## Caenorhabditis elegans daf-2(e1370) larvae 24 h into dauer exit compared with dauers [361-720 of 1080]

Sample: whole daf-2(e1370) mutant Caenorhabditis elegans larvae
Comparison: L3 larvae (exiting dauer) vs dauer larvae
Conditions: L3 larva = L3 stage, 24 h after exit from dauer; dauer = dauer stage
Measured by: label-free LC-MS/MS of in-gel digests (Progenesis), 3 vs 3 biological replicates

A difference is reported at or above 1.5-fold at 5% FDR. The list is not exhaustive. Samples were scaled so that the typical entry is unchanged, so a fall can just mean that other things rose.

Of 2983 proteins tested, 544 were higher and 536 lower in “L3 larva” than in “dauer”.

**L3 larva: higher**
gene,protein name,factor,q
wdr-12,Ribosome biogenesis protein WDR12 homolog,10-fold,0.02
cyp-25a2,CYtochrome P450 family,10-fold,0.01
C36B7.6,Cleft lip and palate transmembrane protein 1 homolog,9.9-fold,0.008
CELE_Y45F10D.7,WD_REPEATS_REGION domain-containing protein,9.8-fold,0.02
F27D4.4,Zinc finger CCCH domain-containing protein 15 homolog,9.7-fold,0.01
rha-1,ATP-dependent RNA helicase A,9.6-fold,0.05
clec-1,C-type LECtin,9.5-fold,0.03
vha-20,Vacuolar H ATPase,9.5-fold,0.008
C31H5.6,BAAT/acyl-CoA thioester hydrolase protein,9.1-fold,0.04
CELE_F13H10.8,Small subunit of serine palmitoyltransferase,8.9-fold,0.01
CELE_Y47H9C.7,Translation initiation factor eIF2B subunit beta,8.9-fold,0.02
CELE_T25G3.3,60S ribosomal export protein NMD3,8.9-fold,0.002
rpl-37A,Large ribosomal subunit protein eL43,8.8-fold,0.03
irg-7,Protein irg-7,8.8-fold,0.01
C26B9.3,Uncharacterized protein,8.6-fold,0.006
CELE_R102.4,Aromatic amino acid beta-eliminating lyase/threonine aldolase domain-containing protein,8.1-fold,0.004
rps-23,Small ribosomal subunit protein uS12,8-fold,0.03
puf-12,Pumilio domain-containing protein 12,7.8-fold,0.001
rps-6,Small ribosomal subunit protein eS6,7.6-fold,0.02
rpl-4,Large ribosomal subunit protein uL4,7.5-fold,0.01
npp-1,Nuclear Pore complex Protein,7.5-fold,0.02
haf-9,HAlF transporter (PGP related),7.4-fold,0.02
CELE_K05C4.5,WD_REPEATS_REGION domain-containing protein,7.3-fold,0.04
CELE_F55B11.1,xanthine dehydrogenase,7.2-fold,0.007
CELE_Y54E2A.4,Activating signal cointegrator 1 complex subunit 3,7.2-fold,0.05
haf-6,HAlF transporter (PGP related),7.1-fold,0.03
CELE_F58B4.5,CHK kinase-like domain-containing protein,7.1-fold,0.01
rab-10,Ras-related protein Rab-10,7-fold,0.03
ugt-58,Putative UDP-glucuronosyltransferase ugt-58,7-fold,0.03
mrpl-16,"Mitochondrial Ribosomal Protein, Large",6.9-fold,0.05
mtrr-1,Methionine synthase reductase,6.9-fold,0.03
acs-13,Fatty Acid CoA Synthetase family,6.9-fold,0.005
ymel-1,ATP-dependent zinc metalloprotease YME1 homolog,6.8-fold,0.02
fasn-1,Fatty Acid SyNthase,6.8-fold,0.0009
csr-1,Chromosome-Segregation and RNAi deficient,6.8-fold,0.02
fkb-5,Peptidyl-prolyl cis-trans isomerase,6.7-fold,0.0005
cogc-6,Conserved oligomeric Golgi complex subunit 6,6.7-fold,0.05
cutc-1,Copper homeostasis protein cutC homolog,6.6-fold,0.02
rpl-17,Large ribosomal subunit protein uL22,6.6-fold,0.02
aagr-2,Acid Alpha Glucosidase Relate,6.4-fold,0.002
rpl-8,Large ribosomal subunit protein uL2,6.3-fold,0.01
mrpl-44,Large ribosomal subunit protein mL44,6.3-fold,0.01
tag-151,Pre-rRNA-processing protein TSR1 homolog,6.3-fold,0.006
CELE_Y48G1A.4,Nucleolar protein 14,6.2-fold,0.02
dnj-20,DnaJ homolog dnj-20,6.2-fold,0.01
ZK1127.4,Protein BCCIP homolog,6.2-fold,0.03
rps-4,Small ribosomal subunit protein eS4,6.1-fold,0.01
set-18,Histone-lysine N-methyltransferase set-18,6.1-fold,0.01
mrpl-39,"Mitochondrial Ribosomal Protein, Large",6-fold,0.03
rps-11,"Ribosomal Protein, Small subunit",6-fold,0.02
rpl-31,Large ribosomal subunit protein eL31,5.9-fold,0.02
rpl-10L,Large ribosomal subunit protein uL16,5.9-fold,0.01
CELE_F58A6.1,"Delta(3,5)-Delta(2,4)-dienoyl-CoA isomerase, mitochondrial",5.9-fold,0.008
mrps-35,"Mitochondrial Ribosomal Protein, Small",5.6-fold,0.01
mrpl-1,"Mitochondrial Ribosomal Protein, Large",5.6-fold,0.01
rpl-23A.2,Large ribosomal subunit protein uL23B,5.6-fold,0.01
CELE_T19D12.4,VWFA domain-containing protein,5.6-fold,0.01
sfxn-1.5,Sideroflexin,5.6-fold,0.03
CELE_T22C1.6,Transport and Golgi organization protein 1 homolog,5.6-fold,0.02
klp-12,Kinesin-like protein klp-12,5.5-fold,0.02
pcp-3,Prolyl Carboxy Peptidase like,5.5-fold,0.04
ugt-46,Putative UDP-glucuronosyltransferase ugt-46,5.5-fold,0.002
rpl-24,Large ribosomal subunit protein eL24,5.4-fold,0.01
rps-14,Small ribosomal subunit protein uS11,5.4-fold,0.01
rpl-13A,Large ribosomal subunit protein uL13,5.3-fold,0.008
rpl-18A,Large ribosomal subunit protein eL20,5.3-fold,0.02
pges-2,ProstaGlandin E Synthase homolog,5.3-fold,0.02
mthf-1,Probable methylenetetrahydrofolate reductase (NADPH),5.3-fold,0.002
lron-7,ELRR (Extracellular Leucine-Rich Repeat) ONly,5.2-fold,0.01
CELE_F27C1.2,Copper transport protein,5.2-fold,0.03
sur-5,Acetoacetyl-CoA synthetase,5.2-fold,0.004
cth-1,CystaTHionine gamma lyase,5.2-fold,0.009
emg-1,Ribosomal RNA small subunit methyltransferase nep-1,5.2-fold,0.03
inx-13,Innexin,5.1-fold,0.01
tmem-131,Transmembrane protein 131 homolog,5.1-fold,0.03
mrpl-37,"Mitochondrial Ribosomal Protein, Large",5-fold,0.02
rpl-6,Large ribosomal subunit protein eL6,4.9-fold,0.02
scpl-4,Mitochondrial import inner membrane translocase subunit TIM50,4.9-fold,0.003
rpl-13,Large ribosomal subunit protein eL13,4.8-fold,0.007
egal-1,Egalitarian protein homolog,4.8-fold,0.04
hacd-1,Hydroxy-Acyl-CoA Dehydrogenase,4.7-fold,0.05
gpd-4,Glyceraldehyde-3-phosphate dehydrogenase 4,4.7-fold,0.03
gfi-1,GEI-4 (Four) Interacting protein,4.7-fold,0.04
rps-26,Small ribosomal subunit protein eS26,4.7-fold,0.02
mrpl-40,"Mitochondrial Ribosomal Protein, Large",4.7-fold,0.02
rpl-35,Large ribosomal subunit protein uL29,4.7-fold,0.02
rpl-7,Large ribosomal subunit protein uL30,4.6-fold,0.02
rpl-19,Large ribosomal subunit protein eL19,4.6-fold,0.006
garr-1,Probable H/ACA ribonucleoprotein complex subunit 1-like protein,4.6-fold,0.02
rpl-21,Large ribosomal subunit protein eL21,4.6-fold,0.01
mrpl-45,Large ribosomal subunit protein mL45,4.6-fold,0.04
lys-1,Lysozyme-like protein 1,4.6-fold,0.005
atad-3,ATPase family AAA domain-containing protein 3,4.6-fold,0.004
mrps-31,Small ribosomal subunit protein mS31,4.5-fold,0.009
CELE_Y37E3.8,Large ribosomal subunit protein uL15,4.5-fold,0.02
acox-1.1,Acyl-coenzyme A oxidase acox-1.1,4.5-fold,0.01
abcf-2,"ABC transporter, class F",4.5-fold,0.01
rpl-14,"Ribosomal Protein, Large subunit",4.5-fold,0.02
rpl-15,Large ribosomal subunit protein eL15,4.5-fold,0.02
CELE_R09B3.3,RRM domain-containing protein,4.4-fold,0.002
rpl-27,Large ribosomal subunit protein eL27,4.4-fold,0.008
rps-3A,Small ribosomal subunit protein eS1,4.4-fold,0.005
CELE_Y54H5A.2,Protein HGH1 homolog,4.4-fold,0.01
laf-1,ATP-dependent RNA helicase laf-1,4.4-fold,0.02
rpl-23A.1,Large ribosomal subunit protein uL23A,4.4-fold,0.02
rps-24,"Ribosomal Protein, Small subunit",4.4-fold,0.02
rpl-23,Large ribosomal subunit protein uL14,4.3-fold,0.03
C46C2.2,Major facilitator superfamily (MFS) profile domain-containing protein,4.3-fold,0.05
C01B10.11,DUF7596 domain-containing protein,4.3-fold,0.004
dnj-19,DNaJ domain (Prokaryotic heat shock protein),4.2-fold,0.04
mrpl-15,"Mitochondrial Ribosomal Protein, Large",4.2-fold,0.02
CELE_K04C2.2,DNA polymerase V,4.2-fold,0.008
spl-1,Sphingosine-1-phosphate lyase,4.2-fold,0.01
rpl-3,Large ribosomal subunit protein uL3,4.2-fold,0.01
rpl-30,"Ribosomal Protein, Large subunit",4.1-fold,0.02
sup-36,SUPpressor,4.1-fold,0.01
hum-1,"Heavy chain, Unconventional Myosin",4.1-fold,0.03
rpl-7A,Large ribosomal subunit protein eL8,4.1-fold,0.03
rps-30,"Ribosomal Protein, Small subunit",4.1-fold,0.01
clu-1,Clustered mitochondria protein homolog,4-fold,0.002
prmt-1,Protein arginine N-methyltransferase 1,4-fold,0.003
dao-2,Dauer or Aging adult Overexpression,4-fold,0.005
gldi-11,SURF6 homolog gldi-11,4-fold,0.04
nucb-1,NUCleoBindin homolog,4-fold,0.02

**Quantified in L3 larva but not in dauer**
symbol,description,replicates detected
C17H12.8,CUB-like domain-containing protein,3/3
clec-150,C-type LECtin,3/3
CELE_F32D8.12,D-lactate dehydrogenase (cytochrome),3/3
hpo-6,CUB_2 domain-containing protein,3/3
F53E10.6,RRP15-like protein,3/3
CELE_ZC416.6,Peptidase M1 leukotriene A4 hydrolase/aminopeptidase C-terminal domain-containing protein,3/3
mrpl-30,"Mitochondrial Ribosomal Protein, Large",3/3
CELE_F42A10.6,MD-2-related lipid-recognition domain-containing protein,3/3
skpo-3,ShK domain and PerOxidase domain containing protein,3/3
fat-3,Delta(6)-fatty-acid desaturase fat-3,3/3
CELE_F11A10.7,RRM domain-containing protein,3/3
CELE_ZK742.3,NADH:flavin oxidoreductase/NADH oxidase N-terminal domain-containing protein,3/3
rbm-28,RNA Binding Motif protein homolog,3/3
acs-7,Acyl-CoA synthetase 7,3/3
gba-1,Putative glucosylceramidase 1,3/3
ptc-3,Protein patched homolog 3,3/3
acox-1.4,Acyl-coenzyme A oxidase acox-1.4,3/3
CELE_F30H5.3,BPTI/Kunitz inhibitor domain-containing protein,3/3
CELE_Y102A11A.5,MliC domain-containing protein,3/3
rha-2,Putative ATP-dependent RNA helicase rha-2,3/3
pho-14,Intestinal acid PHOsphatase,3/3
CELE_T21F4.1,Uncharacterized protein,3/3
C24H12.4,Uncharacterized protein,3/3
CELE_ZK154.1,Apple domain-containing protein,3/3
spd-5,Spindle-defective protein 5,3/3
T19C3.2,Uncharacterized protein T19C3.2,3/3
CELE_F52E1.14,ZP domain-containing protein,3/3
col-154,COLlagen,3/3
nstp-4,UDP-N-acetylglucosamine/UDP-N-acetylgalactosamine transporter nstp-4,3/3
CELE_Y61A9LA.10,Bms1-type G domain-containing protein,3/3
CELE_F42F12.4,"1,2-dihydroxy-3-keto-5-methylthiopentene dioxygenase",3/3
lys-2,Lysozyme-like protein 2,3/3
CELE_F17B5.8,Fuz_longin_1 domain-containing protein,3/3
CELE_R05D11.4,Probable ATP-dependent RNA helicase DDX52,3/3
CELE_R02F2.7,Myb-binding protein 1A-like protein,3/3
C29F3.7,CUB-like domain-containing protein,3/3
CELE_T05E7.1,BAAT_C domain-containing protein,3/3
col-12,Cuticle collagen 12,3/3
cdk-1,Cyclin-dependent kinase 1,3/3
ugt-48,Putative UDP-glucuronosyltransferase ugt-48,3/3
C24D10.6,CHCH domain-containing protein,3/3
clec-72,C-type LECtin,3/3
lys-8,LYSozyme,3/3
CELE_Y71G12B.25,MFS domain-containing protein,3/3
F35C8.5,Cholesterol 25-hydroxylase-like protein,3/3
let-653,Protein let-653,3/3
aly-2,Ref/ALY RNA export adaptor family,3/3
CELE_H03E18.1,Apple domain-containing protein,3/3
ptr-4,PaTched Related family,3/3
unc-132,NadR/Ttd14 AAA domain-containing protein,3/3
acl-2,ACyLtransferase-like,3/3
CELE_T21C9.6,Phosphoenolpyruvate synthase,3/3
zwl-1,Protein zwilch homolog,3/3
CELE_T10H10.2,Sulfhydryl oxidase,3/3
faah-2,Fatty Acid Amide Hydrolase homolog,3/3
ufbp-1,DDRGK domain-containing protein 1,3/3
sqt-1,Cuticle collagen sqt-1,3/3
homt-1,Alpha N-terminal protein methyltransferase 1,3/3
CELE_K08D8.6,CUB_2 domain-containing protein,3/3

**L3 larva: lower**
gene,description,factor,q
ZK353.9,PITH domain-containing protein ZK353.9,7.8-fold,0.009
CELE_M01F1.4,Transmembrane protein 245,7.8-fold,0.02
tnt-2,TropoNin T,7.7-fold,0.0008
rad-8,"Reticulon-4-interacting protein 1, mitochondrial",7.6-fold,0.02
ptps-1,Putative 6-pyruvoyl tetrahydrobiopterin synthase,7.6-fold,0.01
akt-1,Serine/threonine-protein kinase akt-1,7.4-fold,0.01
plc-4,Phosphoinositide phospholipase C,7.3-fold,0.002
ehs-1,Eps15 (Endocytosis protein) Homologous Sequence,7.3-fold,0.006
tag-273,LIM zinc-binding domain-containing protein,7.3-fold,0.001
atg-4.1,Cysteine protease atg-4.1,7.2-fold,0.02
tps-2,"Alpha,alpha-trehalose-phosphate synthase [UDP-forming] 2",7.2-fold,0.002
pdk-1,3-phosphoinositide-dependent protein kinase 1,7.2-fold,0.007
far-5,Fatty Acid/Retinol binding protein,7.1-fold,0.002
dhfr-1,Putative dihydrofolate reductase,7-fold,0.01
CELE_Y17G7B.3,hydroxyacylglutathione hydrolase,6.9-fold,0.03
sago-1,Piwi-like protein,6.7-fold,0.02
glod-4,Glyoxalase 1,6.7-fold,0.01
gpdh-2,Glycerol-3-phosphate dehydrogenase,6.6-fold,0.0006
acdh-11,Acyl-CoA dehydrogenase family member 11,6.5-fold,0.0007
CELE_F20D1.3,Protein Skeletor,6.5-fold,0.004
C07A12.7,TOM1-like protein 2,6.5-fold,0.001
CELE_Y71H2AM.13,Carboxylesterase type B domain-containing protein,6.4-fold,0.003
CELE_W04E12.7,Nucleoside-diphosphate kinase,6.2-fold,0.005
B0238.1,Carboxylic ester hydrolase,6.2-fold,0.006
CELE_M60.4,MARVEL domain-containing protein,6.2-fold,0.004
hex-1,Beta-hexosaminidase A,6.1-fold,0.002
C52A10.1,Carboxylic ester hydrolase,6.1-fold,0.02
unc-25,Glutamic acid decarboxylase,6-fold,0.002
tbc-14,TBC (Tre-2/Bub2/Cdc16) domain family,6-fold,0.02
cas-1,Adenylyl cyclase-associated protein,5.9-fold,0.002
ttr-31,TransThyretin-Related family domain,5.9-fold,0.006
CELE_R53.5,Peroxiredoxin-like 2A,5.9-fold,0.0008
CELE_F52E4.5,Fucose-specific lectin,5.8-fold,0.005
C01B10.3,Endonuclease/exonuclease/phosphatase family protein,5.8-fold,0.003
ZC434.8,Probable arginine kinase ZC434.8,5.8-fold,0.04
ttr-51,TransThyretin-Related family domain,5.7-fold,0.002
ttr-45,TransThyretin-Related family domain,5.7-fold,0.002
ced-7,Uncharacterized protein,5.6-fold,0.02
unc-89,Muscle M-line assembly protein unc-89,5.5-fold,0.02
nex-1,Annexin,5.4-fold,0.0007
CELE_F19F10.3,DUF4440 domain-containing protein,5.4-fold,0.007
CELE_Y104H12D.3,sphinganine-1-phosphate aldolase,5.4-fold,0.005
pfkb-1.2,"6-phosphofructo-2-kinase/fructose-2,6-bisphosphatase",5.3-fold,0.006
C02B10.3,EGF-like domain-containing protein C02B10.3,5.3-fold,0.006
msi-1,RNA-binding protein Musashi homolog 1,5.3-fold,0.01
CELE_Y53F4B.18,Amidase domain-containing protein,5.2-fold,0.02
CELE_F15B9.10,TPM domain-containing protein,5.2-fold,0.02
tat-4,Phospholipid-transporting ATPase,5.2-fold,0.03
T03F6.3,Glucosamine-6-phosphate deaminase,5.2-fold,0.02
lmd-3,LysM Domain (Peptidoglycan binding) protein,5.2-fold,0.007
tric-1B.1,Trimeric intracellular cation channel type 1B.1,5.1-fold,0.01
egl-21,Carboxypeptidase E,5.1-fold,0.02
ppk-2,PIP Kinase,5.1-fold,0.02
CELE_ZK856.7,Secreted protein,5.1-fold,0.004
C03G6.17,DUF1248 domain-containing protein,5-fold,0.05
sph-1,SynaptoPHysin,5-fold,0.008
Y105C5B.9,Phytanoyl-CoA dioxygenase domain-containing protein 1 homolog,5-fold,0.008
par-1,Serine/threonine-protein kinase par-1,5-fold,0.006
agl-1,"AGL (Amylo-1,6-GLucosidase, 4-alpha-glucanotransferase) glycogen debranching enzyme",4.9-fold,0.01
ubxn-6,UBX domain-containing protein 6,4.9-fold,0.02
nex-2,Annexin,4.9-fold,0.007
ttr-18,TransThyretin-Related family domain,4.8-fold,0.002
cpi-1,Cystatin cpi-1,4.8-fold,0.002
ttr-26,TransThyretin-Related family domain,4.8-fold,0.03
CELE_Y25C1A.13,"Delta(3,5)-Delta(2,4)-dienoyl-CoA isomerase, mitochondrial",4.8-fold,0.003
dao-3,Dauer or Aging adult Overexpression,4.8-fold,0.003
plin-1,Perilipin-1 homolog,4.7-fold,0.001
zig-1,Zwei Ig domain protein zig-1,4.7-fold,0.03
act-1,Actin-1,4.7-fold,0.01
gck-3,Germinal center kinase 3,4.6-fold,0.03
ZC373.5,Probable methylthioribulose-1-phosphate dehydratase,4.6-fold,0.03
atg-18,Autophagy-related protein 18,4.5-fold,0.02
CELE_T03G6.3,Ectonucleotide pyrophosphatase/phosphodiesterase family member 6,4.5-fold,0.008
B0495.5,Uncharacterized protein B0495.5,4.5-fold,0.04
tth-1,Thymosin beta,4.4-fold,0.03
vps-2,Related to yeast Vacuolar Protein Sorting factor,4.4-fold,0.01
CELE_H34C03.2,Ubiquitin carboxyl-terminal hydrolase,4.3-fold,0.04
pcbd-1,Putative pterin-4-alpha-carbinolamine dehydratase,4.3-fold,0.003
tppp-1,Tubulin polymerization-promoting protein homolog,4.3-fold,0.01
B0395.3,Choline/carnitine acyltransferase domain-containing protein,4.2-fold,0.002
spt-5,Transcription elongation factor SPT5,4.2-fold,0.04
C01G10.7,"Citramalyl-CoA lyase, mitochondrial",4.2-fold,0.04
CELE_R05F9.6,"phosphoglucomutase (alpha-D-glucose-1,6-bisphosphate-dependent)",4.2-fold,0.002
men-1,Malic enzyme,4.2-fold,0.007
C32D5.8,protein-disulfide reductase,4.2-fold,0.002
CELE_K07C11.4,Carboxylic ester hydrolase,4.2-fold,0.01
acs-17,Fatty Acid CoA Synthetase family,4.2-fold,0.006
CELE_T05G5.5,Dephospho-CoA kinase 1,4.2-fold,0.01
ttr-2,Transthyretin-like protein 2,4.1-fold,0.03
C36A4.4,Probable UDP-N-acetylglucosamine pyrophosphorylase,4.1-fold,0.004
clik-1,CaLponIn-liKe proteins,4.1-fold,0.007
ebp-2,Microtubule End Binding Protein,4.1-fold,0.02
ret-1,Reticulon-like protein,4-fold,0.008
dlg-1,Disks large homolog 1,3.9-fold,0.01
cec-1,Chromo domain-containing protein cec-1,3.9-fold,0.01
ttx-7,Inositol monophosphatase ttx-7,3.9-fold,0.04
C32E8.9,Ethylmalonyl-CoA decarboxylase,3.9-fold,0.02
gst-16,Glutathione S-Transferase,3.9-fold,0.03
CELE_F20G2.2,"DeHydrogenases, Short chain",3.8-fold,0.001
CELE_F56D5.6,Dentin sialophosphoprotein-like,3.8-fold,0.04
gpdh-3,"Probable glycerol-3-phosphate dehydrogenase, mitochondrial",3.8-fold,0.006
ttr-46,Transthyretin-like protein 46,3.8-fold,0.004
CELE_ZK829.7,Enoyl reductase (ER) domain-containing protein,3.7-fold,0.005
alh-7,ALdehyde deHydrogenase,3.7-fold,0.003
ttr-47,TransThyretin-Related family domain,3.7-fold,0.007
CELE_F42C5.9,PH domain-containing protein,3.7-fold,0.02
comt-3,Catechol-O-MethylTransferase family,3.7-fold,0.005
ttr-59,TransThyretin-Related family domain,3.6-fold,0.008
tep-1,TEP (ThiolEster containing Protein),3.6-fold,0.03
amph-1,AMPHiphysin homolog,3.6-fold,0.01
CELE_VF13D12L.3,Malate dehydrogenase,3.6-fold,0.005
tag-225,Putative metalloproteinase inhibitor tag-225,3.6-fold,0.003
cpn-3,Calponin-homology (CH) domain-containing protein,3.6-fold,0.002
CELE_F31D4.2,Sugar phosphate phosphatase,3.6-fold,0.04
dod-18,Downstream Of DAF-16 (Regulated by DAF-16),3.6-fold,0.03
fbxa-64,F-box A protein,3.5-fold,0.02
unc-43,Calcium/calmodulin-dependent protein kinase type II,3.5-fold,0.009
F37C4.5,Protein F37C4.5,3.5-fold,0.002
ttr-16,Transthyretin-like protein 16,3.5-fold,0.002
lec-2,Galectin,3.5-fold,0.003
csq-1,Calsequestrin,3.5-fold,0.003
gcp-2.1,Glutamate carboxypeptidase 2 homolog,3.5-fold,0.04
gana-1,GAlactosidase/N-Acetylgalactosaminidase,3.5-fold,0.02
pgp-2,P-GlycoProtein related,3.4-fold,0.007

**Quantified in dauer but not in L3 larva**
symbol,name,replicates detected
exc-13,Excretory canal abnormal exc-13,3/3
CELE_Y72A10A.1,F-box/FBD/LRR-repeat protein,3/3
C06E4.3,"DeHydrogenases, Short chain",3/3
col-158,COLlagen,3/3
sahd-1,Deoxynucleoside triphosphate triphosphohydrolase sahd-1,3/3
mlcd-1,MaLonyl CoA Decarboxylase,3/3
zmp-3,Matrix metalloproteinase-C,3/3
lgg-2,Protein lgg-2,3/3
sod-4,Superoxide dismutase,3/3
C29F5.8,DOMON domain-containing protein,3/3
vps-36,Related to yeast Vacuolar Protein Sorting factor,3/3
arl-3,ADP-ribosylation factor-like protein 3,3/3
CELE_M28.8,Protein tweety homolog,3/3
tsp-11,Tetraspanin,3/3
sng-1,Synaptogyrin homolog 1,3/3
smr-1,SMN (Survival of Motor Neuron protein) Related,3/3
unc-1,Stomatin-like protein UNC-1,3/3
CELE_ZK470.2,Growth-regulating factor,3/3
W03G11.3,Putative alpha-L-fucosidase,3/3
CELE_F42G10.1,Peptidase_M13 domain-containing protein,3/3
CELE_Y48E1B.3,Prenyltransferase alpha-alpha toroid domain-containing protein,3/3
gpx-6,Glutathione peroxidase,3/3
CELE_H11E01.3,Uncharacterized protein,3/3
hrpf-1,HnRNP F homolog,3/3
gei-15,GEX Interacting protein,3/3
CELE_F57F4.2,Filaggrin-2-like,3/3
unc-23,BAG domain-containing protein,3/3
cex-1,Calexcitin-1,3/3
acs-3,Fatty Acid CoA Synthetase family,3/3
gyg-2,GlYcoGenin like,3/3
B0310.1,Uncharacterized protein B0310.1,3/3
C01C10.2,Uncharacterized protein,3/3
chil-24,CHItinase-Like,3/3
cka-2,Choline kinase A2,3/3
dhs-31,"DeHydrogenases, Short chain",3/3
egl-10,Uncharacterized protein,3/3
cri-1,Conserved Regulator of Innate immunity,3/3
F12F6.7,Probable DNA polymerase delta small subunit,3/3
ceeh-1,Epoxide hydrolase 1,3/3
CELE_Y9C9A.16,"Sulfide:quinone oxidoreductase, mitochondrial",3/3
daf-12,Nuclear hormone receptor family member daf-12,3/3
unc-115,Actin-binding lim zn-finger protein limatin involved in axon guidance,3/3
gad-3,Probable aldehyde oxidase gad-3,3/3
rgs-3,Regulator of G protein Signaling,3/3
mcu-1,"Calcium uniporter protein, mitochondrial",3/3
acp-5,ACid Phosphatase family,3/3
epg-7,Ectopic P Granules,3/3
glb-10,GLoBin related,3/3
CELE_F47B8.3,Glutaredoxin domain-containing protein,3/3
sek-3,SAPK/ERK kinase,3/3
toca-1,Transducer of Cdc42-dependent actin assembly protein 1 homolog,3/3
pgl-3,Guanyl-specific ribonuclease pgl-3,3/3
cyp-25a3,CYtochrome P450 family,3/3